Title: Bromodomain testis-specific protein (BRDT) in Homo sapiens

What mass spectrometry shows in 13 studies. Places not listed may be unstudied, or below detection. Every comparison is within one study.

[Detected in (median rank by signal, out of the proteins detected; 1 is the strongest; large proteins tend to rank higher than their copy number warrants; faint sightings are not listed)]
• NT2-D1 cells	#1000 of 4800 (1 study)
• testis	#1300 of 5700 (1 study)
• Huh7 cells (Homo sapiens with MERS coronavirus)	#3700 of 6900 (1 study)
• trophectoderm-like cells	#4600 of 8600 (1 study)
• 1BR3-hTERT cells	#4300 of 7400 (1 study)
• SNU-C5 cells	#4800 of 8000 (1 study)
• U937 cells	#4600 of 7300 (1 study)
• SNU-C5 cells (Homo sapiens with Escherichia coli)	#5200 of 9100 (1 study)
• Huh7 cells	#5700 of 9800 (3 studies, 3700 to 5900)

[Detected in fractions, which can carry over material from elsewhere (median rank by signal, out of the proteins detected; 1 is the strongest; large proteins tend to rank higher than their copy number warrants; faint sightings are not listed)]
• Huh7 cells, nucleus	#180 of 4200 (1 study)
• Huh7 cells, cytoplasm	#1600 of 5700 (1 study)

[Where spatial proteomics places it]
• nucleus	NCI-H1568 cells, NCI-H2009 cells

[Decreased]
• 6 Gy irradiation (48 h) vs untreated, in PBRM1 knockout cells [human 1BR3-hTERT immortalized fibroblasts]: 1.3x (n=2)
• Zika virus infection vs mock, in empty-vector control cells [human Huh7.5 hepatoma cells transduced with lentivirus]: quantified only in control mock (n=4)
• TGF-β1 (10 days) vs untreated [human MCF10A cells]: 1.7x (n=2)